## Saccharomyces cerevisiae ORC1 (Origin recognition complex subunit 1)

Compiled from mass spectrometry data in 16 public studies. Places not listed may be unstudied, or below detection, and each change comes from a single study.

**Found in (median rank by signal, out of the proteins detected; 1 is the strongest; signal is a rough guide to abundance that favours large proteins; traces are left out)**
  cultured cells; #2100 of 3800 (10 studies, middle half 1800 to 2500)

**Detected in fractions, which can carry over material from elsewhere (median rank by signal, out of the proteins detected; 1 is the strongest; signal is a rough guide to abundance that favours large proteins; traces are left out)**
  cultured cells, chromatin; #360 of 4300 (2 studies, 240 to 470)

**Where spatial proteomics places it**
  nucleus; yeast cells

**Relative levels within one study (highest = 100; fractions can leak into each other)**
  fractions of cultured cells: ER membranes, Rtn1 immunoisolation 100, carbonate-washed membranes 63, crude membranes 53, whole 50

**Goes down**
  chromatin fraction of alpha-factor G1-arrested Saccharomyces cerevisiae cells | Zeocin vs untreated, in wild-type cells | 1.6x (n=3)

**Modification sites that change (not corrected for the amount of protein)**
  S237 phosphorylation (P54784): Saccharomyces cerevisiae cells grown in SD medium | 8 days of starvation vs exponential growth, both untreated | 2.8x lower (n=3)
  S237 phosphorylation (P54784): Saccharomyces cerevisiae BY4741 cells | starvation vs exponential growth | 2x lower (n=2)
  T354 phosphorylation (P54784): Saccharomyces cerevisiae wild-type cells grown in synthetic dextrose complete medium | nitrogen starvation vs exponential growth, wild type | 1.6x lower (n=6)